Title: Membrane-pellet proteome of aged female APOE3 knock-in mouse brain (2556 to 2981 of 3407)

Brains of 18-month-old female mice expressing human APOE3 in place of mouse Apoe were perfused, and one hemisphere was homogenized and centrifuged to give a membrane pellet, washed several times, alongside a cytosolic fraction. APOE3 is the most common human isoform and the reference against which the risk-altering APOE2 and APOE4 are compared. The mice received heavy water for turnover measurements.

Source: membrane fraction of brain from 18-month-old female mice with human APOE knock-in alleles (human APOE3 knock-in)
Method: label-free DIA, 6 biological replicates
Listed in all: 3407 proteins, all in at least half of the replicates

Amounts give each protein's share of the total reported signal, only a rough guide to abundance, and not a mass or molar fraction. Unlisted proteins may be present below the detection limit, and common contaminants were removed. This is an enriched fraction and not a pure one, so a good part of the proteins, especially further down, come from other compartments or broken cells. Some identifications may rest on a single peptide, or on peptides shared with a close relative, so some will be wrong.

2556. Prkag1; 26 ppm
2557. Nol3; 26 ppm, known location: cytoplasm and mitochondrion
2558. Ccdc47; 26 ppm, known location: endoplasmic reticulum and rough endoplasmic reticulum membrane
2559. Uso1; 26 ppm, known location: cytoplasm and cytosol
2560. Sirt5; 26 ppm, known location: mitochondrion and cytoplasm
2561. Mat2b; 26 ppm
2562. Rab3gap1; 26 ppm, known location: cytoplasm and endoplasmic reticulum
2563. Qki; 26 ppm, known location: cytoplasm and nucleus
2564. Sf3a3; 26 ppm, known location: nucleus
2565. Alg5; 26 ppm, known location: endoplasmic reticulum
2566. Tm9sf4; 26 ppm, known location: membrane and Golgi
2567. Pef1; 26 ppm, found in 3 of 6, known location: cytoplasm and endoplasmic reticulum
2568. Hsd17b13; 26 ppm, found in 3 of 6, known location: lipid droplet and endoplasmic reticulum
2569. Acbd3; 26 ppm, known location: Golgi and mitochondrion
2570. Gltp; 26 ppm, known location: cytoplasm
2571. Nt5m; 26 ppm, known location: mitochondrion
2572. Txndc5; 26 ppm, known location: endoplasmic reticulum
2573. Sfxn2; 26 ppm, found in 4 of 6, known location: mitochondrion
2574. Lta4h; 26 ppm, known location: cytoplasm
2575. Taco1; 26 ppm, known location: mitochondrion
2576. Tacc1; 26 ppm, known location: cytoplasm and nucleus
2577. Slc4a7; 26 ppm, known location: basolateral cell membrane and apical cell membrane
2578. Coro7; 25 ppm, known location: Golgi and cytoplasmic vesicle
2579. Trim9; 25 ppm, known location: cytoplasm and cell projection
2580. Srprb; 25 ppm, known location: endoplasmic reticulum
2581. Sec14l2; 25 ppm, known location: cytoplasm and nucleus
2582. Stx5; 25 ppm, known location: endoplasmic reticulum and Golgi
2583. Pak5; 25 ppm, known location: mitochondrion and cytoplasm
2584. Pitrm1; 25 ppm, known location: mitochondrion
2585. Slc6a7; 25 ppm, known location: synaptic cell membrane
2586. RtcA; 25 ppm, known location: nucleus and nucleoplasm
2587. Srrm1; 25 ppm, known location: nucleus
2588. Mrpl44; 25 ppm, known location: mitochondrion
2589. Rundc3a; 25 ppm
2590. Cyp2d11; 25 ppm, known location: endoplasmic reticulum and microsome membrane
2591. Fahd1; 25 ppm, known location: mitochondrion and cytoplasm
2592. Eif3f; 25 ppm, known location: cytoplasm
2593. Arhgap35; 25 ppm, known location: cytoplasm and cytoskeleton
2594. Abcg2; 25 ppm, found in 3 of 6, known location: cell membrane and apical cell membrane
2595. Septin10; 25 ppm, known location: cytoplasm and cytoskeleton
2596. Slc2a13; 25 ppm, known location: cell membrane
2597. Matk; 25 ppm, known location: cytoplasm and membrane
2598. Rars1; 25 ppm, known location: cytoplasm and cytosol
2599. Arhgef12; 25 ppm, known location: cytoplasm and membrane
2600. Coq3; 25 ppm, known location: mitochondrion
2601. Serpinh1; 25 ppm, known location: endoplasmic reticulum
2602. Mavs; 25 ppm, known location: mitochondrion and peroxisome
2603. Btbd8; 25 ppm, known location: cell projection and axon
2604. Timm23; 25 ppm, found in 3 of 6, known location: mitochondrion
2605. Mrpl49; 25 ppm, known location: mitochondrion
2606. Micu1; 25 ppm, known location: mitochondrion
2607. Lypla2; 25 ppm, found in 3 of 6, known location: cytoplasm
2608. Myo5b; 24 ppm, found in 3 of 6, known location: cytoplasm
2609. Srpk2; 24 ppm, known location: cytoplasm and nucleus
2610. Srp68; 24 ppm, known location: cytoplasm and nucleus
2611. Tesc; 24 ppm, found in 3 of 6, known location: nucleus and cytoplasm
2612. Ttc9b; 24 ppm
2613. Prrc2a; 24 ppm, known location: cytoplasm and nucleus
2614. Tp53bp1; 24 ppm, known location: nucleus and chromosome
2615. Erbin; 24 ppm, known location: cell junction and hemidesmosome
2616. Parva; 24 ppm, known location: cell junction and focal adhesion
2617. Wipi2; 24 ppm, known location: preautophagosomal structure membrane
2618. Nova2; 24 ppm, known location: nucleus
2619. Psmd9; 24 ppm, found in 3 of 6
2620. Etf1; 24 ppm, found in 3 of 6, known location: cytoplasm
2621. Pdxdc1; 24 ppm, found in 3 of 6
2622. Vps11; 24 ppm, found in 3 of 6, known location: late endosome membrane and lysosome
2623. Cracr2a; 24 ppm, found in 3 of 6, known location: cytoplasm and cytoskeleton
2624. Rnf170; 24 ppm, known location: endoplasmic reticulum
2625. Sema4d; 24 ppm, known location: cell membrane
2626. Cstb; 24 ppm, found in 3 of 6, known location: cytoplasm
2627. Psmd7; 24 ppm
2628. Zmpste24; 24 ppm, found in 3 of 6, known location: endoplasmic reticulum and nucleus
2629. Ubap2l; 24 ppm, known location: nucleus and chromosome
2630. Lrrtm1; 24 ppm, known location: cell membrane and postsynaptic cell membrane
2631. Esam; 24 ppm, found in 3 of 6, known location: cell junction and adherens junction
2632. Rraga; 24 ppm, found in 3 of 6, known location: cytoplasm and nucleus
2633. Scn1b; 23 ppm, found in 3 of 6, known location: cell membrane and perikaryon
2634. Cad; 23 ppm, known location: cytoplasm and nucleus
2635. Mrps15; 23 ppm, found in 5 of 6, known location: mitochondrion
2636. Fhl1; 23 ppm, known location: cytoplasm and nucleus
2637. Lama1; 23 ppm, known location: secreted and extracellular space
2638. Fry; 23 ppm, known location: cytoplasm and cytoskeleton
2639. Tsc2; 23 ppm, known location: lysosome and cytoplasm
2640. Pgm3; 23 ppm
2641. Lmtk3; 23 ppm, known location: membrane and cell projection
2642. Gsr; 23 ppm, known location: mitochondrion and cytoplasm
2643. Sgtb; 23 ppm
2644. Ide; 23 ppm, found in 3 of 6, known location: cytoplasm and cytosol
2645. Idi1; 23 ppm, known location: peroxisome
2646. Coro6; 23 ppm
2647. Slc23a2; 23 ppm, known location: cell membrane
2648. Ndufb2; 23 ppm, found in 3 of 6, known location: mitochondrion
2649. Gtf2i; 23 ppm, known location: cytoplasm and nucleus
2650. Ubac2; 23 ppm, known location: endoplasmic reticulum
2651. Sh3kbp1; 23 ppm, known location: cytoplasm and cytoskeleton
2652. Paqr4; 23 ppm, known location: Golgi
2653. Mycbp2; 23 ppm, known location: nucleus and cell projection
2654. Cpsf6; 23 ppm, known location: nucleus and nucleoplasm
2655. Adsl; 23 ppm
2656. Kit; 23 ppm, known location: cell membrane and cytoplasm
2657. Eif4e; 23 ppm, known location: cytoplasm and p-body
2658. Fam131b; 22 ppm
2659. Lmf1; 22 ppm, known location: endoplasmic reticulum
2660. Rab9a; 22 ppm, found in 3 of 6, known location: cell membrane and endoplasmic reticulum
2661. Ksr1; 22 ppm, known location: cytoplasm and membrane
2662. Znf326; 22 ppm, known location: nucleus
2663. Mrpl46; 22 ppm, known location: mitochondrion
2664. Ptprn; 22 ppm, known location: membrane and cytoplasmic vesicle
2665. Kcnip4; 22 ppm, known location: cell membrane and cytoplasm
2666. Vamp3; 22 ppm, found in 5 of 6, known location: early endosome membrane and recycling endosome membrane
2667. Gcat; 22 ppm, known location: mitochondrion and nucleus
2668. Mark3; 22 ppm, known location: cell membrane and cell projection
2669. Slc7a10; 22 ppm, known location: cell membrane
2670. Eif3e; 22 ppm, known location: cytoplasm and nucleus
2671. Nit1; 22 ppm, found in 5 of 6, known location: mitochondrion and cytoplasm
2672. Eif3i; 22 ppm, known location: cytoplasm
2673. Nup155; 22 ppm, known location: nucleus and nuclear pore complex
2674. Carhsp1; 22 ppm, found in 5 of 6, known location: cytoplasm and p-body
2675. Hars1; 22 ppm, found in 3 of 6, known location: cytoplasm
2676. Igsf9b; 22 ppm, found in 3 of 6, known location: cell membrane and postsynaptic cell membrane
2677. Ace; 22 ppm, known location: cell membrane and cytoplasm
2678. Ahi1; 22 ppm, known location: cytoplasm and cytoskeleton
2679. Txnrd1; 22 ppm, known location: cytoplasm
2680. Rmdn1; 22 ppm, found in 3 of 6, known location: cytoplasm and cytoskeleton
2681. Uchl3; 22 ppm, known location: cytoplasm
2682. Pdlim1; 22 ppm, known location: cytoplasm and cytoskeleton
2683. Acsl4; 22 ppm, known location: mitochondrion and peroxisome
2684. Tiprl; 22 ppm, found in 3 of 6, known location: cytoplasm
2685. Oxsm; 22 ppm, known location: mitochondrion
2686. Ghdc; 22 ppm, known location: endoplasmic reticulum and nucleus
2687. Cacna1b; 22 ppm, known location: membrane
2688. Slc7a8; 22 ppm, known location: cell membrane and basolateral cell membrane
2689. Col12a1; 22 ppm, found in 3 of 6, known location: secreted and extracellular space
2690. Atg9a; 22 ppm, known location: preautophagosomal structure membrane and cytoplasmic vesicle
2691. Pals1; 22 ppm, known location: Golgi and cell membrane
2692. Tgm2; 22 ppm, found in 3 of 6, known location: cytoplasm and cytosol
2693. Snx5; 22 ppm, known location: endosome and early endosome
2694. Dpy19l1; 21 ppm, known location: endoplasmic reticulum
2695. Eif3j2; 21 ppm, found in 3 of 6, known location: cytoplasm
2696. Mmgt1; 21 ppm, known location: endoplasmic reticulum and Golgi
2697. Copg2; 21 ppm, known location: cytoplasm and cytosol
2698. Mybbp1a; 21 ppm, known location: nucleus and nucleolus
2699. Gart; 21 ppm
2700. Arpp19; 21 ppm, known location: cytoplasm
2701. Mrpl50; 21 ppm, found in 4 of 6, known location: mitochondrion
2702. Pacsin3; 21 ppm, known location: cytoplasm and cell membrane
2703. Jph4; 21 ppm, found in 3 of 6, known location: cell membrane and endoplasmic reticulum
2704. Slc12a9; 21 ppm, found in 3 of 6, known location: cell membrane and lysosome
2705. Dctn3; 21 ppm, found in 3 of 6, known location: cytoplasm and cytoskeleton
2706. Pgap1; 21 ppm, known location: endoplasmic reticulum
2707. Pacs2; 21 ppm, known location: endoplasmic reticulum and mitochondrion
2708. Plekhb1; 21 ppm, known location: membrane and cytoplasm
2709. Arhgap5; 21 ppm, known location: cytoplasm and cell membrane
2710. Lman2; 21 ppm, found in 3 of 6, known location: Golgi
2711. Ptpn1; 21 ppm, known location: endoplasmic reticulum
2712. Pls1; 21 ppm, known location: cytoplasm and cell projection
2713. Bud31; 21 ppm, found in 3 of 6, known location: nucleus
2714. Fn1; 21 ppm, found in 3 of 6, known location: secreted and extracellular space
2715. Uba2; 21 ppm, known location: cytoplasm and nucleus
2716. Parp1; 21 ppm, known location: chromosome and nucleus
2717. Pigu; 21 ppm, known location: endoplasmic reticulum
2718. Tnpo3; 21 ppm, known location: nucleus and cytoplasm
2719. Slc25a19; 21 ppm, known location: mitochondrion
2720. Adcy2; 21 ppm, known location: membrane and cell membrane
2721. Ensa; 20 ppm, found in 3 of 6, known location: cytoplasm
2722. Tcp11l1; 20 ppm
2723. Kpna1; 20 ppm, known location: cytoplasm and nucleus
2724. Rnpep; 20 ppm, known location: secreted
2725. Atp13a1; 20 ppm, found in 3 of 6, known location: endoplasmic reticulum
2726. Doc2a; 20 ppm, found in 3 of 6, known location: cytoplasmic vesicle and secretory vesicle
2727. Pde6d; 20 ppm, found in 3 of 6, known location: cytoplasm and cytosol
2728. Arf4; 20 ppm, known location: Golgi and membrane
2729. Lrrc8c; 20 ppm, known location: cell membrane and endoplasmic reticulum
2730. Fdps; 20 ppm, known location: cytoplasm
2731. Agpat1; 20 ppm, known location: endoplasmic reticulum
2732. Ntng1; 20 ppm, known location: cell membrane
2733. Cpsf2; 20 ppm, known location: nucleus
2734. Alad; 20 ppm, found in 3 of 6, known location: cytoplasm and cytosol
2735. Psma4; 20 ppm, found in 3 of 6, known location: cytoplasm and nucleus
2736. Trappc11; 20 ppm, found in 3 of 6, known location: Golgi
2737. Mterf2; 20 ppm, known location: mitochondrion
2738. Dzank1; 20 ppm, known location: cytoplasm and cytoskeleton
2739. Wwox; 20 ppm, known location: cytoplasm and nucleus
2740. Coq5; 20 ppm, known location: mitochondrion
2741. Ecsit; 20 ppm, known location: cytoplasm and nucleus
2742. Gpc4; 20 ppm, found in 3 of 6, known location: cell membrane and secreted
2743. Plrg1; 20 ppm, known location: nucleus
2744. Ecpas; 20 ppm, known location: endoplasmic reticulum and endosome
2745. Col1a2; 20 ppm, found in 3 of 6, known location: secreted and extracellular space
2746. S100a1; 20 ppm, found in 3 of 6, known location: cytoplasm and sarcoplasmic reticulum
2747. Gfm1; 20 ppm, found in 3 of 6, known location: mitochondrion
2748. Ccdc124; 20 ppm, known location: cytoplasm and cytoskeleton
2749. Khdrbs3; 20 ppm, found in 3 of 6, known location: nucleus
2750. Grik2; 20 ppm, known location: cell membrane and postsynaptic cell membrane
2751. Fam98a; 20 ppm
2752. Tmcc2; 20 ppm, known location: endoplasmic reticulum
2753. Lmtk2; 20 ppm, known location: membrane
2754. Erlin1; 20 ppm, found in 3 of 6, known location: endoplasmic reticulum
2755. Sv2c; 20 ppm, found in 3 of 6, known location: cytoplasmic vesicle and secretory vesicle
2756. Mrpl40; 20 ppm, found in 3 of 6, known location: mitochondrion
2757. Snx18; 19 ppm, known location: endomembrane system and endosome membrane
2758. Pnn; 19 ppm, found in 3 of 6, known location: nucleus and cell junction
2759. Pde4d; 19 ppm, known location: cytoplasm and membrane
2760. Coa3; 19 ppm, found in 3 of 6, known location: mitochondrion
2761. Luzp1; 19 ppm, known location: cytoplasm and cytoskeleton
2762. Strn4; 19 ppm, known location: cytoplasm and membrane
2763. Hook3; 19 ppm, known location: cytoplasm and cytoskeleton
2764. Pip4p1; 19 ppm, found in 3 of 6, known location: late endosome membrane and lysosome
2765. Pdpr; 19 ppm, found in 3 of 6, known location: mitochondrion
2766. Tpm2; 19 ppm, found in 3 of 6, known location: cytoplasm and cytoskeleton
2767. Atg3; 19 ppm, found in 5 of 6, known location: cytoplasm
2768. Dab2ip; 19 ppm, found in 3 of 6, known location: cytoplasm and cell membrane
2769. Mia3; 19 ppm, known location: endoplasmic reticulum
2770. Ilk; 19 ppm, found in 3 of 6, known location: cell junction and focal adhesion
2771. Ttc19; 19 ppm, known location: mitochondrion
2772. Vps39; 19 ppm, found in 3 of 6, known location: cytoplasm and lysosome
2773. Bltp1; 19 ppm, known location: cell membrane and endoplasmic reticulum
2774. Cdc42bpa; 19 ppm, known location: cytoplasm and cell projection
2775. Habp4; 19 ppm, known location: nucleus and cytoplasm
2776. Rin1; 19 ppm, known location: cytoplasm and membrane
2777. Dock4; 19 ppm, known location: cell membrane and cytoplasm
2778. Itih5; 19 ppm, found in 3 of 6, known location: secreted
2779. Sltm; 19 ppm, known location: nucleus
2780. Usp39; 19 ppm, found in 3 of 6, known location: nucleus
2781. Chtop; 19 ppm, known location: nucleus and nucleolus
2782. Tmem121b; 19 ppm
2783. Lamb1; 19 ppm, found in 3 of 6, known location: secreted and extracellular space
2784. Baiap3; 18 ppm, found in 3 of 6, known location: cytoplasm and cytosol
2785. Mcee; 18 ppm, known location: mitochondrion
2786. Dcaf7; 18 ppm, found in 3 of 6, known location: cytoplasm and nucleus
2787. Smpdl3b; 18 ppm, known location: secreted and cell membrane
2788. Aspscr1; 18 ppm, known location: endomembrane system and endoplasmic reticulum
2789. Son; 18 ppm, known location: nucleus
2790. Rp2; 18 ppm, found in 3 of 6, known location: cell membrane and cell projection
2791. Sntb2; 18 ppm, found in 3 of 6, known location: membrane and cytoplasmic vesicle
2792. Tial1; 18 ppm, found in 3 of 6, known location: nucleus and cytoplasm
2793. Ephx2; 18 ppm, known location: cytoplasm and peroxisome
2794. Cnnm1; 18 ppm, known location: cell membrane
2795. Gjc3; 18 ppm, known location: cell membrane and cell junction
2796. Stt3a; 18 ppm, found in 3 of 6, known location: endoplasmic reticulum
2797. Get4; 18 ppm, known location: cytoplasm and cytosol
2798. Sf3b6; 18 ppm, known location: nucleus
2799. Adcy8; 18 ppm, known location: cell membrane and basolateral cell membrane
2800. Aplp2; 18 ppm, known location: cell membrane and nucleus
2801. Psme2; 18 ppm
2802. Ppp6r3; 18 ppm, known location: cytoplasm and nucleus
2803. Sorbs3; 18 ppm, known location: cell junction and focal adhesion
2804. Map4k3; 18 ppm
2805. Xkr7; 18 ppm, known location: cell membrane
2806. Gclc; 18 ppm
2807. Miga1; 18 ppm, known location: mitochondrion
2808. Rab24; 18 ppm, found in 3 of 6, known location: cytoplasm and cytosol
2809. Cars2; 18 ppm, known location: mitochondrion
2810. Arxes1; 18 ppm, found in 5 of 6, known location: endoplasmic reticulum
2811. Ero1a; 18 ppm, found in 4 of 6, known location: endoplasmic reticulum and Golgi
2812. Trir; 18 ppm
2813. Mrpl21; 18 ppm, found in 5 of 6, known location: mitochondrion
2814. Mlst8; 18 ppm, known location: lysosome and cytoplasm
2815. Cd38; 18 ppm, known location: membrane
2816. Grin3b; 18 ppm, found in 3 of 6, known location: cell membrane and postsynaptic cell membrane
2817. Rragb; 18 ppm, found in 3 of 6, known location: cytoplasm and lysosome
2818. Ranbp1; 18 ppm, found in 3 of 6
2819. Arcn1; 18 ppm, found in 3 of 6, known location: cytoplasm and Golgi
2820. Retreg2; 18 ppm, found in 3 of 6, known location: endoplasmic reticulum
2821. Luc7l3; 18 ppm, known location: nucleus
2822. Mpv17; 17 ppm, known location: mitochondrion
2823. Snx6; 17 ppm, known location: early endosome membrane and cytoplasmic vesicle
2824. Nae1; 17 ppm, known location: cell membrane
2825. Osbpl1a; 17 ppm, found in 3 of 6, known location: late endosome
2826. Nlgn4l; 17 ppm, found in 3 of 6, known location: cell membrane and postsynaptic cell membrane
2827. Vps35l; 17 ppm, known location: membrane and endosome
2828. Prp4k; 17 ppm, known location: nucleus and chromosome
2829. Vps28; 17 ppm, known location: cell membrane and late endosome membrane
2830. Nln; 17 ppm, found in 3 of 6, known location: mitochondrion and cytoplasm
2831. Ano8; 17 ppm, known location: cell membrane
2832. Ddx19a; 17 ppm, known location: cytoplasm and nucleus
2833. Frmd4a; 17 ppm, found in 3 of 6, known location: cytoplasm and cytoskeleton
2834. Slc25a44; 17 ppm, known location: mitochondrion
2835. Mfsd6; 17 ppm, known location: membrane
2836. Mpz; 17 ppm, known location: cell membrane
2837. Eps8; 17 ppm, found in 3 of 6, known location: cytoplasm and cell cortex
2838. Ptdss1; 17 ppm, found in 3 of 6, known location: endoplasmic reticulum
2839. Man2c1; 17 ppm, found in 5 of 6, known location: cytoplasm
2840. Coq8a; 17 ppm, found in 3 of 6, known location: mitochondrion
2841. Trpm1; 17 ppm, known location: cell membrane and endoplasmic reticulum
2842. Camlg; 17 ppm, found in 3 of 6, known location: endoplasmic reticulum
2843. Gatad2b; 17 ppm, known location: nucleus and chromosome
2844. Ca3; 17 ppm, found in 3 of 6, known location: cytoplasm
2845. Prpf4; 17 ppm, found in 3 of 6, known location: nucleus
2846. Csnk1g3; 17 ppm, found in 3 of 6, known location: cytoplasm
2847. Sf3b4; 17 ppm, known location: nucleus
2848. Hnrnpf; 17 ppm, known location: nucleus and nucleoplasm
2849. Rab44; 17 ppm, found in 4 of 6, known location: cell membrane
2850. Prkra; 17 ppm, known location: cytoplasm and perinuclear region
2851. Synpr; 17 ppm, found in 3 of 6, known location: cytoplasmic vesicle and secretory vesicle
2852. Smc3; 17 ppm, found in 3 of 6, known location: nucleus and chromosome
2853. Alpl; 16 ppm, known location: cell membrane and extracellular vesicle membrane
2854. Vps33b; 16 ppm, found in 3 of 6, known location: late endosome membrane and lysosome
2855. U2af1; 16 ppm, found in 3 of 6, known location: nucleus
2856. Pip4p2; 16 ppm, known location: late endosome membrane and lysosome
2857. Yes1; 16 ppm, known location: cell membrane and cytoplasm
2858. Vps33a; 16 ppm, known location: cytoplasmic vesicle and late endosome membrane
2859. Cacnb1; 16 ppm, known location: cell membrane and sarcolemma
2860. Adk; 16 ppm, known location: nucleus and cytoplasm
2861. Ehd2; 16 ppm, found in 3 of 6, known location: cell membrane and membrane
2862. Ttpal; 16 ppm, found in 3 of 6
2863. Mrps26; 16 ppm, known location: mitochondrion
2864. Prpf3; 16 ppm, found in 3 of 6, known location: nucleus
2865. Atp2c1; 16 ppm, found in 3 of 6, known location: Golgi
2866. Pigk; 16 ppm, found in 3 of 6, known location: endoplasmic reticulum
2867. Svip; 16 ppm, known location: membrane and smooth endoplasmic reticulum membrane
2868. Rnmt; 16 ppm, known location: nucleus
2869. Smarcd1; 16 ppm, known location: nucleus
2870. Cdc5l; 16 ppm, found in 3 of 6, known location: nucleus and cytoplasm
2871. Wdr5; 16 ppm, known location: nucleus
2872. Myo1b; 16 ppm, found in 5 of 6
2873. Dlg5; 16 ppm, found in 3 of 6, known location: cell junction and cell membrane
2874. Smu1; 16 ppm, found in 3 of 6, known location: cytoplasm and nucleus
2875. Clcn4; 16 ppm, found in 3 of 6, known location: early endosome membrane and late endosome membrane
2876. Stk24; 16 ppm, found in 3 of 6, known location: cytoplasm and nucleus
2877. Sec61a2; 16 ppm, known location: endoplasmic reticulum
2878. Grid1; 16 ppm, known location: postsynaptic cell membrane
2879. Ubxn1; 16 ppm, found in 3 of 6, known location: cytoplasm
2880. Slc35f1; 16 ppm, known location: cytoplasmic vesicle and secretory vesicle
2881. Sult4a1; 15 ppm, found in 3 of 6, known location: cytoplasm
2882. Reep1; 15 ppm, found in 3 of 6, known location: membrane and mitochondrion
2883. Mrps28; 15 ppm, known location: mitochondrion
2884. Gcn1; 15 ppm, known location: cytoplasm
2885. Gnpda2; 15 ppm, found in 3 of 6, known location: cytoplasm
2886. Mars1; 15 ppm, found in 3 of 6, known location: cytoplasm and cytosol
2887. Bax; 15 ppm, found in 3 of 6, known location: mitochondrion and cytoplasm
2888. Uqcc2; 15 ppm, found in 4 of 6, known location: mitochondrion
2889. Mast1; 15 ppm, found in 5 of 6, known location: cell membrane and cytoplasm
2890. Kctd8; 15 ppm, known location: presynaptic cell membrane and postsynaptic cell membrane
2891. Ppm1l; 15 ppm, found in 3 of 6, known location: membrane
2892. Sf3a2; 15 ppm, found in 3 of 6, known location: nucleus
2893. Pak2; 15 ppm, known location: cytoplasm and nucleus
2894. Fdxr; 15 ppm, found in 3 of 6, known location: mitochondrion
2895. Ptgr2; 15 ppm, known location: cytoplasm
2896. Sirt3; 15 ppm, known location: mitochondrion and cytoplasm
2897. Exd2; 15 ppm, found in 3 of 6, known location: mitochondrion and nucleus
2898. Asphd1; 15 ppm, found in 3 of 6, known location: membrane
2899. Hnrnpll; 15 ppm
2900. Scn4a; 15 ppm, found in 3 of 6, known location: cell membrane
2901. Ppm1a; 15 ppm, found in 3 of 6, known location: nucleus and cytoplasm
2902. Qrsl1; 15 ppm, found in 3 of 6, known location: mitochondrion
2903. Prpf6; 15 ppm, found in 3 of 6, known location: nucleus and nucleoplasm
2904. Rem2; 15 ppm, found in 3 of 6, known location: cell membrane
2905. Ccdc90b; 15 ppm, known location: mitochondrion
2906. Appl2; 15 ppm, known location: early endosome membrane and nucleus
2907. Rint1; 15 ppm, found in 3 of 6, known location: cytoplasm and endoplasmic reticulum
2908. Pam; 15 ppm, known location: cytoplasmic vesicle and secretory vesicle membrane
2909. Atl3; 15 ppm, known location: endoplasmic reticulum
2910. Trappc4; 14 ppm, found in 3 of 6, known location: postsynaptic cell membrane and Golgi
2911. Gmpr; 14 ppm
2912. Mrps30; 14 ppm, known location: mitochondrion
2913. Ube4a; 14 ppm, known location: cytoplasm
2914. Lars1; 14 ppm, found in 3 of 6, known location: cytoplasm
2915. Slc25a24; 14 ppm, known location: mitochondrion
2916. Emc8; 14 ppm, known location: endoplasmic reticulum
2917. Eif3j1; 14 ppm, found in 3 of 6, known location: cytoplasm
2918. Robo2; 14 ppm, found in 3 of 6, known location: membrane
2919. Emb; 14 ppm, found in 3 of 6, known location: cell membrane and synapse
2920. Chrm4; 14 ppm, found in 3 of 6, known location: cell membrane and postsynaptic cell membrane
2921. Grm7; 14 ppm, known location: cell membrane
2922. Kcnn2; 14 ppm, found in 3 of 6, known location: membrane and cytoplasm
2923. Snx13; 14 ppm, found in 3 of 6, known location: early endosome membrane
2924. Ipo9; 14 ppm, known location: cytoplasm and nucleus
2925. Naga; 14 ppm, known location: lysosome
2926. Tcof1; 14 ppm, known location: nucleus and nucleolus
2927. Ybx1; 14 ppm, found in 3 of 6, known location: cytoplasm and nucleus
2928. Mtmr2; 14 ppm, known location: cytoplasm and early endosome membrane
2929. Gjc2; 14 ppm, known location: cell membrane and cell junction
2930. Sco2; 14 ppm, known location: mitochondrion
2931. Apod; 14 ppm, found in 3 of 6, known location: secreted
2932. Plxnc1; 14 ppm, known location: membrane
2933. Selenom; 14 ppm, found in 3 of 6, known location: cytoplasm and perinuclear region
2934. Col18a1; 14 ppm, found in 3 of 6, known location: secreted and extracellular space
2935. Gpat4; 14 ppm, found in 3 of 6, known location: endoplasmic reticulum
2936. Pam16; 14 ppm, known location: mitochondrion
2937. Cmip; 14 ppm, found in 4 of 6, known location: nucleus and cytoplasm
2938. Selenof; 14 ppm, known location: endoplasmic reticulum
2939. Ntng2; 14 ppm, found in 3 of 6, known location: cell membrane
2940. Dock3; 13 ppm, found in 3 of 6, known location: cytoplasm
2941. Ctnna3; 13 ppm, known location: cytoplasm and cytoskeleton
2942. Usp9y; 13 ppm, found in 3 of 6
2943. Tomm7; 13 ppm, found in 4 of 6, known location: mitochondrion
2944. Ccdc85c; 13 ppm, found in 3 of 6, known location: cell junction and tight junction
2945. Degs1; 13 ppm, known location: mitochondrion and endoplasmic reticulum
2946. Ap1s1; 13 ppm, known location: Golgi and cytoplasmic vesicle membrane
2947. Snrpf; 13 ppm, found in 5 of 6, known location: cytoplasm and cytosol
2948. Uba5; 13 ppm, known location: cytoplasm and nucleus
2949. Ttc1; 13 ppm, found in 3 of 6
2950. Gid8; 13 ppm, known location: cytoplasm and nucleus
2951. Kcmf1; 13 ppm, known location: cytoplasm and late endosome
2952. G3bp1; 13 ppm, found in 3 of 6, known location: cytoplasm and cytosol
2953. Gna12; 13 ppm, known location: cell membrane and lateral cell membrane
2954. Hnrnpul1; 13 ppm, known location: nucleus
2955. Sncg; 13 ppm, found in 4 of 6, known location: cytoplasm and perinuclear region
2956. Ipo4; 13 ppm, known location: cytoplasm and nucleus
2957. Seh1l; 13 ppm, found in 3 of 6, known location: chromosome and centromere
2958. Hdhd3; 13 ppm, found in 3 of 6
2959. Brox; 13 ppm, known location: nucleus
2960. Clip1; 13 ppm, known location: cytoplasm and cytoskeleton
2961. Prkcd; 13 ppm, found in 3 of 6, known location: cytoplasm and perinuclear region
2962. Pde8a; 13 ppm, found in 3 of 6
2963. Itgb5; 13 ppm, found in 3 of 6, known location: cell membrane
2964. Q9CYS6 Uncharacterized protein C2orf72 homolog; 13 ppm
2965. Slmap; 13 ppm, found in 3 of 6, known location: cell membrane and sarcolemma
2966. Tor1aip1; 13 ppm, found in 3 of 6, known location: nucleus
2967. Mrps9; 13 ppm, found in 3 of 6, known location: mitochondrion
2968. Creb1; 13 ppm, found in 3 of 6, known location: nucleus
2969. Ppp1r13b; 13 ppm, found in 3 of 6, known location: cytoplasm and nucleus
2970. Upf2; 13 ppm, found in 3 of 6, known location: cytoplasm and perinuclear region
2971. Akt1; 13 ppm, found in 3 of 6, known location: cytoplasm and nucleus
2972. Shoc2; 13 ppm, known location: cytoplasm and nucleus
2973. Bclaf1; 13 ppm, found in 3 of 6, known location: cytoplasm and nucleus
2974. Lin7b; 13 ppm, found in 3 of 6, known location: cell membrane and basolateral cell membrane
2975. Stom; 13 ppm, known location: cell membrane and cytoplasm
2976. H3c2; 13 ppm, known location: nucleus and chromosome
2977. Map2k2; 13 ppm, known location: cytoplasm and membrane
2978. Trabd; 13 ppm, found in 5 of 6
2979. Bpnt2; 13 ppm, found in 3 of 6, known location: Golgi
2980. Ccdc6; 13 ppm, found in 3 of 6, known location: cytoplasm and cytoskeleton
2981. Cdc42se2; 13 ppm, known location: cytoplasm and cytoskeleton